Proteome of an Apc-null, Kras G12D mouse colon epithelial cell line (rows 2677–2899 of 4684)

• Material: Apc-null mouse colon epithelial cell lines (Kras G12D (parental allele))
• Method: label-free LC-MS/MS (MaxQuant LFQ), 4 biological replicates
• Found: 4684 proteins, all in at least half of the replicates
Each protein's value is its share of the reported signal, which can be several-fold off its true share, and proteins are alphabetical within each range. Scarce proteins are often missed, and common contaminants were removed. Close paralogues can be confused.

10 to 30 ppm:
{"Gene": "Abcb7", "Accession": "Q61102", "Protein": "Iron-sulfur clusters transporter ABCB7, mitochondrial"}
{"Gene": "Abhd11", "Accession": "Q8K4F5", "Protein": "sn-1-specific diacylglycerol lipase ABHD11"}
{"Gene": "Abraxas2", "Accession": "Q3TCJ1", "Protein": "BRISC complex subunit Abraxas 2"}
{"Gene": "Acadsb", "Accession": "Q9DBL1", "Protein": "Short/branched chain specific acyl-CoA dehydrogenase, mitochondrial"}
{"Gene": "Acadvl", "Accession": "P50544", "Protein": "Very long-chain specific acyl-CoA dehydrogenase, mitochondrial"}
{"Gene": "Afg3l2", "Accession": "Q8JZQ2", "Protein": "Mitochondrial inner membrane m-AAA protease component AFG3L2"}
{"Gene": "Aga", "Accession": "Q64191", "Protein": "N(4)-(beta-N-acetylglucosaminyl)-L-asparaginase"}
{"Gene": "Agfg2", "Accession": "Q80WC7", "Protein": "Arf-GAP domain and FG repeat-containing protein 2"}
{"Gene": "Arfgap1", "Accession": "Q9EPJ9", "Protein": "ADP-ribosylation factor GTPase-activating protein 1"}
{"Gene": "Arhgef40", "Accession": "Q3UPH7", "Protein": "Rho guanine nucleotide exchange factor 40"}
{"Gene": "Atg3", "Accession": "Q9CPX6", "Protein": "Ubiquitin-like-conjugating enzyme ATG3"}
{"Gene": "Atg5", "Accession": "Q99J83", "Protein": "Autophagy protein 5"}
{"Gene": "Babam1", "Accession": "Q3UI43", "Protein": "BRISC and BRCA1-A complex member 1"}
{"Gene": "Bcat2", "Accession": "O35855", "Protein": "Branched-chain-amino-acid aminotransferase, mitochondrial"}
{"Gene": "Bcr", "Accession": "Q6PAJ1", "Protein": "Breakpoint cluster region protein"}
{"Gene": "Blnk", "Accession": "Q9QUN3", "Protein": "B-cell linker protein"}
{"Gene": "Bmp2k", "Accession": "Q91Z96", "Protein": "BMP-2-inducible protein kinase"}
{"Gene": "Brat1", "Accession": "Q8C3R1", "Protein": "Integrator complex assembly factor BRAT1"}
{"Gene": "Cd2bp2", "Accession": "Q9CWK3", "Protein": "CD2 antigen cytoplasmic tail-binding protein 2"}
{"Gene": "Cd47", "Accession": "Q61735", "Protein": "Leukocyte surface antigen CD47"}
{"Gene": "Cdc40", "Accession": "Q9DC48", "Protein": "Pre-mRNA-processing factor 17"}
{"Gene": "Cdc42bpg", "Accession": "Q80UW5", "Protein": "Serine/threonine-protein kinase MRCK gamma"}
{"Gene": "Cdh13", "Accession": "Q9WTR5", "Protein": "Cadherin-13"}
{"Gene": "Cetn3", "Accession": "O35648", "Protein": "Centrin-3"}
{"Gene": "Chaf1a", "Accession": "Q9QWF0", "Protein": "Chromatin assembly factor 1 subunit A"}
{"Gene": "Chchd4", "Accession": "Q8VEA4", "Protein": "Mitochondrial intermembrane space import and assembly protein 40"}
{"Gene": "Chd1", "Accession": "P40201", "Protein": "Chromodomain-helicase-DNA-binding protein 1"}
{"Gene": "Ckap2", "Accession": "Q3V1H1", "Protein": "Cytoskeleton-associated protein 2"}
{"Gene": "Clcc1", "Accession": "Q99LI2", "Protein": "Chloride channel CLIC-like protein 1"}
{"Gene": "Cldn3", "Accession": "Q9Z0G9", "Protein": "Claudin-3"}
{"Gene": "Cmas", "Accession": "Q99KK2", "Protein": "N-acylneuraminate cytidylyltransferase"}
{"Gene": "Cnot7", "Accession": "Q60809", "Protein": "CCR4-NOT transcription complex subunit 7"}
{"Gene": "Coa3", "Accession": "Q9D2R6", "Protein": "Cytochrome c oxidase assembly factor 3 homolog, mitochondrial"}
{"Gene": "Col4a2", "Accession": "P08122", "Protein": "Collagen alpha-2(IV) chain"}
{"Gene": "Cox15", "Accession": "Q8BJ03", "Protein": "Heme A synthase COX15"}
{"Gene": "Cox7c", "Accession": "P17665", "Protein": "Cytochrome c oxidase subunit 7C, mitochondrial"}
{"Gene": "Cpt1a", "Accession": "P97742", "Protein": "Carnitine O-palmitoyltransferase 1, liver isoform"}
{"Gene": "Creb1/Atf1", "Accession": "Q01147", "Protein": "Cyclic AMP-responsive element-binding protein 1"}
{"Gene": "Csnk1a1", "Accession": "Q8BK63", "Protein": "Casein kinase I isoform alpha"}
{"Gene": "Ctnnbl1", "Accession": "Q9CWL8", "Protein": "Beta-catenin-like protein 1"}
{"Gene": "Ctr9", "Accession": "Q62018", "Protein": "RNA polymerase-associated protein CTR9 homolog"}
{"Gene": "Czib", "Accession": "Q8BHG2", "Protein": "CXXC motif containing zinc binding protein"}
{"Gene": "Dab2ip", "Accession": "Q3UHC7", "Protein": "Disabled homolog 2-interacting protein"}
{"Gene": "Dcaf13", "Accession": "Q6PAC3", "Protein": "DDB1- and CUL4-associated factor 13"}
{"Gene": "Dctd", "Accession": "Q8K2D6", "Protein": "Deoxycytidylate deaminase"}
{"Gene": "Ddrgk1", "Accession": "Q80WW9", "Protein": "DDRGK domain-containing protein 1"}
{"Gene": "Dennd10", "Accession": "Q9D8N2", "Protein": "DENN domain-containing protein 10"}
{"Gene": "Dnajb4", "Accession": "Q9D832", "Protein": "DnaJ homolog subfamily B member 4"}
{"Gene": "Dnajc9", "Accession": "Q91WN1", "Protein": "DnaJ homolog subfamily C member 9"}
{"Gene": "Dph2", "Accession": "Q9CR25", "Protein": "2-(3-amino-3-carboxypropyl)histidine synthase subunit 2"}
{"Gene": "Drap1", "Accession": "Q9D6N5", "Protein": "Dr1-associated corepressor"}
{"Gene": "Dynll2", "Accession": "Q9D0M5", "Protein": "Dynein light chain 2, cytoplasmic"}
{"Gene": "Efnb2", "Accession": "P52800", "Protein": "Ephrin-B2"}
{"Gene": "Emc3", "Accession": "Q99KI3", "Protein": "ER membrane protein complex subunit 3"}
{"Gene": "Emc7", "Accession": "Q9EP72", "Protein": "Endoplasmic reticulum membrane protein complex subunit 7"}
{"Gene": "Erc1", "Accession": "Q99MI1", "Protein": "ELKS/Rab6-interacting/CAST family member 1"}
{"Gene": "Eri1", "Accession": "Q7TMF2", "Protein": "3'-5' exoribonuclease 1"}
{"Gene": "Erlin1", "Accession": "Q91X78", "Protein": "Erlin-1"}
{"Gene": "Exoc1", "Accession": "Q8R3S6", "Protein": "Exocyst complex component 1"}
{"Gene": "Exosc2", "Accession": "Q8VBV3", "Protein": "Exosome complex component RRP4"}
{"Gene": "Fam111a", "Accession": "Q9D2L9", "Protein": "Serine protease FAM111A"}
{"Gene": "Fcho2", "Accession": "Q3UQN2", "Protein": "F-BAR domain only protein 2"}
{"Gene": "Fkbp15", "Accession": "Q6P9Q6", "Protein": "FK506-binding protein 15"}
{"Gene": "Fosl1", "Accession": "P48755", "Protein": "Fos-related antigen 1"}
{"Gene": "Fsaf1", "Accession": "Q8CIL4", "Protein": "40S small subunit processome assembly factor 1"}
{"Gene": "Gabpa", "Accession": "Q00422", "Protein": "GA-binding protein alpha chain"}
{"Gene": "Galk2", "Accession": "Q68FH4", "Protein": "N-acetylgalactosamine kinase"}
{"Gene": "Galnt7", "Accession": "Q80VA0", "Protein": "N-acetylgalactosaminyltransferase 7"}
{"Gene": "Gatd3", "Accession": "Q9D172", "Protein": "Glutamine amidotransferase-like class 1 domain-containing protein 3, mitochondrial"}
{"Gene": "Gcat", "Accession": "O88986", "Protein": "2-amino-3-ketobutyrate coenzyme A ligase, mitochondrial"}
{"Gene": "Gga1", "Accession": "Q8R0H9", "Protein": "ADP-ribosylation factor-binding protein GGA1"}
{"Gene": "Gnl2", "Accession": "Q99LH1", "Protein": "Nucleolar GTP-binding protein 2"}
{"Gene": "Gnpat", "Accession": "P98192", "Protein": "Dihydroxyacetone phosphate acyltransferase"}
{"Gene": "Gosr1", "Accession": "O88630", "Protein": "Golgi SNAP receptor complex member 1"}
{"Gene": "Gphn", "Accession": "Q8BUV3", "Protein": "Gephyrin"}
{"Gene": "Gpn1", "Accession": "Q8VCE2", "Protein": "GPN-loop GTPase 1"}
{"Gene": "Gpx4", "Accession": "O70325", "Protein": "Phospholipid hydroperoxide glutathione peroxidase GPX4"}
{"Gene": "Gpx8", "Accession": "Q9D7B7", "Protein": "Probable glutathione peroxidase 8"}
{"Gene": "Gtf2e1", "Accession": "Q9D0D5", "Protein": "General transcription factor IIE subunit 1"}
{"Gene": "Hacd2", "Accession": "Q9D3B1", "Protein": "Very-long-chain (3R)-3-hydroxyacyl-CoA dehydratase 2"}
{"Gene": "Hdac2", "Accession": "P70288", "Protein": "Histone deacetylase 2"}
{"Gene": "Hibadh", "Accession": "Q99L13", "Protein": "3-hydroxyisobutyrate dehydrogenase, mitochondrial"}
{"Gene": "Hook1", "Accession": "Q8BIL5", "Protein": "Protein Hook homolog 1"}
{"Gene": "Hsd17b7", "Accession": "O88736", "Protein": "3-keto-steroid reductase/17-beta-hydroxysteroid dehydrogenase 7"}
{"Gene": "Hspa2", "Accession": "P17156", "Protein": "Heat shock-related 70 kDa protein 2"}
{"Gene": "Hspb8", "Accession": "Q9JK92", "Protein": "Heat shock protein beta-8"}
{"Gene": "Impdh1", "Accession": "P50096", "Protein": "Inosine-5'-monophosphate dehydrogenase 1"}
{"Gene": "Ints1", "Accession": "Q6P4S8", "Protein": "Integrator complex subunit 1"}
{"Gene": "Ints14", "Accession": "Q8R3P6", "Protein": "Integrator complex subunit 14"}
{"Gene": "Isoc1", "Accession": "Q91V64", "Protein": "Isochorismatase domain-containing protein 1"}
{"Gene": "Kat7", "Accession": "Q5SVQ0", "Protein": "Histone acetyltransferase KAT7"}
{"Gene": "Kti12", "Accession": "Q9D1R2", "Protein": "Protein KTI12 homolog"}
{"Gene": "Lama3", "Accession": "Q61789", "Protein": "Laminin subunit alpha-3"}
{"Gene": "Lamc1", "Accession": "P02468", "Protein": "Laminin subunit gamma-1"}
{"Gene": "Leo1", "Accession": "Q5XJE5", "Protein": "RNA polymerase-associated protein LEO1"}
{"Gene": "Lims1", "Accession": "Q99JW4", "Protein": "LIM and senescent cell antigen-like-containing domain protein 1"}
{"Gene": "Lmf2", "Accession": "Q8C3X8", "Protein": "Lipase maturation factor 2"}
{"Gene": "Lrrfip2", "Accession": "Q91WK0", "Protein": "Leucine-rich repeat flightless-interacting protein 2"}
{"Gene": "Mad1l1", "Accession": "Q9WTX8", "Protein": "Mitotic spindle assembly checkpoint protein MAD1"}
{"Gene": "Mapk14", "Accession": "P47811", "Protein": "Mitogen-activated protein kinase 14"}
{"Gene": "Mcrip1", "Accession": "Q3UGS4", "Protein": "Mapk-regulated corepressor-interacting protein 1"}
{"Gene": "Mcu", "Accession": "Q3UMR5", "Protein": "Calcium uniporter protein, mitochondrial"}
{"Gene": "Mecr", "Accession": "Q9DCS3", "Protein": "Enoyl-[acyl-carrier-protein] reductase, mitochondrial"}
{"Gene": "Med15", "Accession": "Q924H2", "Protein": "Mediator of RNA polymerase II transcription subunit 15"}
{"Gene": "Mepce", "Accession": "Q8K3A9", "Protein": "7SK snRNA methylphosphate capping enzyme"}
{"Gene": "Minpp1", "Accession": "Q9Z2L6", "Protein": "Multiple inositol polyphosphate phosphatase 1"}
{"Gene": "Morf4l1", "Accession": "P60762", "Protein": "Mortality factor 4-like protein 1"}
{"Gene": "Mrpl37", "Accession": "Q921S7", "Protein": "Large ribosomal subunit protein mL37"}
{"Gene": "Mrpl40", "Accession": "Q9Z2Q5", "Protein": "Large ribosomal subunit protein mL40"}
{"Gene": "Mrpl49", "Accession": "Q9CQ40", "Protein": "Large ribosomal subunit protein mL49"}
{"Gene": "Mrpl50", "Accession": "Q8VDT9", "Protein": "Large ribosomal subunit protein mL50"}
{"Gene": "Mrps26", "Accession": "Q80ZS3", "Protein": "Small ribosomal subunit protein mS26"}
{"Gene": "Mrps9", "Accession": "Q9D7N3", "Protein": "Small ribosomal subunit protein uS9m"}
{"Gene": "Mtmr10", "Accession": "Q7TPM9", "Protein": "Myotubularin-related protein 10"}
{"Gene": "Mtor", "Accession": "Q9JLN9", "Protein": "Serine/threonine-protein kinase mTOR"}
{"Gene": "Ndufb9", "Accession": "Q9CQJ8", "Protein": "NADH dehydrogenase [ubiquinone] 1 beta subcomplex subunit 9"}
{"Gene": "Ndufs7", "Accession": "Q9DC70", "Protein": "NADH dehydrogenase [ubiquinone] iron-sulfur protein 7, mitochondrial"}
{"Gene": "Necap1", "Accession": "Q9CR95", "Protein": "Adaptin ear-binding coat-associated protein 1"}
{"Gene": "Nelfa", "Accession": "Q8BG30", "Protein": "Negative elongation factor A"}
{"Gene": "Nif3l1", "Accession": "Q9EQ80", "Protein": "NIF3-like protein 1"}
{"Gene": "Nop53", "Accession": "Q8BK35", "Protein": "Ribosome biogenesis protein NOP53"}
{"Gene": "Ogfr", "Accession": "Q99PG2", "Protein": "Opioid growth factor receptor"}
{"Gene": "Osbpl11", "Accession": "Q8CI95", "Protein": "Oxysterol-binding protein-related protein 11"}
{"Gene": "Papola", "Accession": "Q61183", "Protein": "Poly(A) polymerase alpha"}
{"Gene": "Parl", "Accession": "Q5XJY4", "Protein": "Presenilin-associated rhomboid-like protein, mitochondrial"}
{"Gene": "Parvb", "Accession": "Q9ES46", "Protein": "Beta-parvin"}
{"Gene": "Pclaf", "Accession": "Q9CQX4", "Protein": "PCNA-associated factor"}
{"Gene": "Pdcl", "Accession": "Q9DBX2", "Protein": "Phosducin-like protein"}
{"Gene": "Pde12", "Accession": "Q3TIU4", "Protein": "2',5'-phosphodiesterase 12"}
{"Gene": "Pepd", "Accession": "Q11136", "Protein": "Xaa-Pro dipeptidase"}
{"Gene": "Pgap1", "Accession": "Q3UUQ7", "Protein": "GPI inositol-deacylase"}
{"Gene": "Pisd", "Accession": "Q8BSF4", "Protein": "Phosphatidylserine decarboxylase proenzyme, mitochondrial"}
{"Gene": "Plod2", "Accession": "Q9R0B9", "Protein": "Procollagen-lysine,2-oxoglutarate 5-dioxygenase 2"}
{"Gene": "Pml", "Accession": "Q60953", "Protein": "Protein PML"}
{"Gene": "Pole3", "Accession": "Q9JKP7", "Protein": "DNA polymerase epsilon subunit 3"}
{"Gene": "Polr1d", "Accession": "P97304", "Protein": "DNA-directed RNA polymerases I and III subunit RPAC2"}
{"Gene": "Polr2i", "Accession": "P60898", "Protein": "DNA-directed RNA polymerase II subunit RPB9"}
{"Gene": "Ppip5k2", "Accession": "Q6ZQB6", "Protein": "Inositol hexakisphosphate and diphosphoinositol-pentakisphosphate kinase 2"}
{"Gene": "Ppp1r10", "Accession": "Q80W00", "Protein": "Serine/threonine-protein phosphatase 1 regulatory subunit 10"}
{"Gene": "Ppp1r21", "Accession": "Q3TDD9", "Protein": "Protein phosphatase 1 regulatory subunit 21"}
{"Gene": "Ppp4r3b", "Accession": "Q922R5", "Protein": "Serine/threonine-protein phosphatase 4 regulatory subunit 3B"}
{"Gene": "Praf2", "Accession": "Q9JIG8", "Protein": "PRA1 family protein 2"}
{"Gene": "Prim1", "Accession": "P20664", "Protein": "DNA primase small subunit"}
{"Gene": "Prkag1", "Accession": "O54950", "Protein": "5'-AMP-activated protein kinase subunit gamma-1"}
{"Gene": "Prrc1", "Accession": "Q3UPH1", "Protein": "Protein PRRC1"}
{"Gene": "Prrc2b", "Accession": "Q7TPM1", "Protein": "Protein PRRC2B"}
{"Gene": "Psme3ip1", "Accession": "Q91WE2", "Protein": "PSME3-interacting protein"}
{"Gene": "Ptbp2", "Accession": "Q91Z31", "Protein": "Polypyrimidine tract-binding protein 2"}
{"Gene": "Ptgfrn", "Accession": "Q9WV91", "Protein": "Prostaglandin F2 receptor negative regulator"}
{"Gene": "Rab21", "Accession": "P35282", "Protein": "Ras-related protein Rab-21"}
{"Gene": "Rab32", "Accession": "Q9CZE3", "Protein": "Ras-related protein Rab-32"}
{"Gene": "Rab35", "Accession": "Q6PHN9", "Protein": "Ras-related protein Rab-35"}
{"Gene": "Rap2b", "Accession": "P61226", "Protein": "Ras-related protein Rap-2b"}
{"Gene": "Rbm22", "Accession": "Q8BHS3", "Protein": "Pre-mRNA-splicing factor RBM22"}
{"Gene": "Rexo2", "Accession": "Q9D8S4", "Protein": "Oligoribonuclease, mitochondrial"}
{"Gene": "Rhpn2", "Accession": "Q8BWR8", "Protein": "Rhophilin-2"}
{"Gene": "Riok2", "Accession": "Q9CQS5", "Protein": "Serine/threonine-protein kinase RIO2"}
{"Gene": "Rnf20", "Accession": "Q5DTM8", "Protein": "E3 ubiquitin-protein ligase BRE1A"}
{"Gene": "Rpap1", "Accession": "Q80TE0", "Protein": "RNA polymerase II-associated protein 1"}
{"Gene": "Rraga/Rragb", "Accession": "Q80X95", "Protein": "Ras-related GTP-binding protein A"}
{"Gene": "Rrp8", "Accession": "Q9DB85", "Protein": "Ribosomal RNA-processing protein 8"}
{"Gene": "Rtn1", "Accession": "Q8K0T0", "Protein": "Reticulon-1"}
{"Gene": "Saal1", "Accession": "Q9D2C2", "Protein": "Protein SAAL1"}
{"Gene": "Safb2", "Accession": "Q80YR5", "Protein": "Scaffold attachment factor B2"}
{"Gene": "Scfd2", "Accession": "Q8BTY8", "Protein": "Sec1 family domain-containing protein 2"}
{"Gene": "Sdad1", "Accession": "Q80UZ2", "Protein": "Protein SDA1 homolog"}
{"Gene": "Sec11a", "Accession": "Q9R0P6", "Protein": "Signal peptidase complex catalytic subunit SEC11A"}
{"Gene": "Sec24a", "Accession": "Q3U2P1", "Protein": "Protein transport protein Sec24A"}
{"Gene": "Sh3bp4", "Accession": "Q921I6", "Protein": "SH3 domain-binding protein 4"}
{"Gene": "Sh3d19", "Accession": "Q91X43", "Protein": "SH3 domain-containing protein 19"}
{"Gene": "Shc1", "Accession": "P98083", "Protein": "SHC-transforming protein 1"}
{"Gene": "Sigmar1", "Accession": "O55242", "Protein": "Sigma non-opioid intracellular receptor 1"}
{"Gene": "Slc1a4", "Accession": "O35874", "Protein": "Neutral amino acid transporter A"}
{"Gene": "Slc25a25", "Accession": "A2ASZ8", "Protein": "Mitochondrial adenyl nucleotide antiporter SLC25A25"}
{"Gene": "Slc7a6os", "Accession": "Q7TPE5", "Protein": "Probable RNA polymerase II nuclear localization protein SLC7A6OS"}
{"Gene": "Smad2", "Accession": "Q62432", "Protein": "Mothers against decapentaplegic homolog 2"}
{"Gene": "Smc6", "Accession": "Q924W5", "Protein": "Structural maintenance of chromosomes protein 6"}
{"Gene": "Smg1", "Accession": "Q8BKX6", "Protein": "Serine/threonine-protein kinase SMG1"}
{"Gene": "Smpdl3b", "Accession": "P58242", "Protein": "Acid sphingomyelinase-like phosphodiesterase 3b"}
{"Gene": "Sntb2", "Accession": "Q61235", "Protein": "Beta-2-syntrophin"}
{"Gene": "Snx15", "Accession": "Q91WE1", "Protein": "Sorting nexin-15"}
{"Gene": "Sorbs1", "Accession": "Q62417", "Protein": "Sorbin and SH3 domain-containing protein 1"}
{"Gene": "Spats2", "Accession": "Q8K1N4", "Protein": "Spermatogenesis-associated serine-rich protein 2"}
{"Gene": "Spc24", "Accession": "Q9D083", "Protein": "Kinetochore protein Spc24"}
{"Gene": "Spcs2", "Accession": "Q9CYN2", "Protein": "Signal peptidase complex subunit 2"}
{"Gene": "Stim1", "Accession": "P70302", "Protein": "Stromal interaction molecule 1"}
{"Gene": "Stub1", "Accession": "Q9WUD1", "Protein": "E3 ubiquitin-protein ligase CHIP"}
{"Gene": "Stx17", "Accession": "Q9D0I4", "Protein": "Syntaxin-17"}
{"Gene": "Stx7", "Accession": "O70439", "Protein": "Syntaxin-7"}
{"Gene": "Sult2b1", "Accession": "O35400", "Protein": "Sulfotransferase 2B1"}
{"Gene": "Swap70", "Accession": "Q6A028", "Protein": "Switch-associated protein 70"}
{"Gene": "Syne1", "Accession": "Q6ZWR6", "Protein": "Nesprin-1"}
{"Gene": "Tacc2", "Accession": "Q9JJG0", "Protein": "Transforming acidic coiled-coil-containing protein 2"}
{"Gene": "Tamm41", "Accession": "Q3TUH1", "Protein": "Phosphatidate cytidylyltransferase, mitochondrial"}
{"Gene": "Tars2", "Accession": "Q3UQ84", "Protein": "Threonine--tRNA ligase, mitochondrial"}
{"Gene": "Tbc1d8b", "Accession": "A3KGB4", "Protein": "TBC1 domain family member 8B"}
{"Gene": "Tbk1", "Accession": "Q9WUN2", "Protein": "Serine/threonine-protein kinase TBK1"}
{"Gene": "Tdp1", "Accession": "Q8BJ37", "Protein": "Tyrosyl-DNA phosphodiesterase 1"}
{"Gene": "Tfip11", "Accession": "Q9ERA6", "Protein": "Tuftelin-interacting protein 11"}
{"Gene": "Timeless", "Accession": "Q9R1X4", "Protein": "Protein timeless homolog"}
{"Gene": "Timm8b", "Accession": "P62077", "Protein": "Mitochondrial import inner membrane translocase subunit Tim8 B"}
{"Gene": "Tma16", "Accession": "Q9CR02", "Protein": "Translation machinery-associated protein 16"}
{"Gene": "Tmem14c", "Accession": "Q9CQN6", "Protein": "Transmembrane protein 14C"}
{"Gene": "Tmtc3", "Accession": "Q8BRH0", "Protein": "Protein O-mannosyl-transferase TMTC3"}
{"Gene": "Tor1aip1", "Accession": "Q921T2", "Protein": "Torsin-1A-interacting protein 1"}
{"Gene": "Tpp1", "Accession": "O89023", "Protein": "Tripeptidyl-peptidase 1"}
{"Gene": "Trmt10a", "Accession": "Q8C1Z8", "Protein": "tRNA methyltransferase 10 homolog A"}
{"Gene": "Ttc27", "Accession": "Q8CD92", "Protein": "Tetratricopeptide repeat protein 27"}
{"Gene": "Ttc9c", "Accession": "Q810A3", "Protein": "Tetratricopeptide repeat protein 9C"}
{"Gene": "Tubg1", "Accession": "P83887", "Protein": "Tubulin gamma-1 chain"}
{"Gene": "Tuft1", "Accession": "O08970", "Protein": "Tuftelin"}
{"Gene": "Usp48", "Accession": "Q3V0C5", "Protein": "Ubiquitin carboxyl-terminal hydrolase 48"}
{"Gene": "Vmp1", "Accession": "Q99KU0", "Protein": "Vacuole membrane protein 1"}
{"Gene": "Vps13a", "Accession": "Q5H8C4", "Protein": "Intermembrane lipid transfer protein VPS13A"}
{"Gene": "Vps16", "Accession": "Q920Q4", "Protein": "Vacuolar protein sorting-associated protein 16 homolog"}
{"Gene": "Vps28", "Accession": "Q9D1C8", "Protein": "Vacuolar protein sorting-associated protein 28 homolog"}
{"Gene": "Vps4a", "Accession": "Q8VEJ9", "Protein": "Vacuolar protein sorting-associated protein 4A"}
{"Gene": "Vps50", "Accession": "Q8CI71", "Protein": "Syndetin"}
{"Gene": "Washc4", "Accession": "Q3UMB9", "Protein": "WASH complex subunit 4"}
{"Gene": "Washc5", "Accession": "Q8C2E7", "Protein": "WASH complex subunit 5"}
{"Gene": "Wdr26", "Accession": "Q8C6G8", "Protein": "WD repeat-containing protein 26"}
{"Gene": "Xpnpep3", "Accession": "B7ZMP1", "Protein": "Xaa-Pro aminopeptidase 3"}
{"Gene": "Zc3hc1", "Accession": "Q80YV2", "Protein": "Zinc finger C3HC-type protein 1"}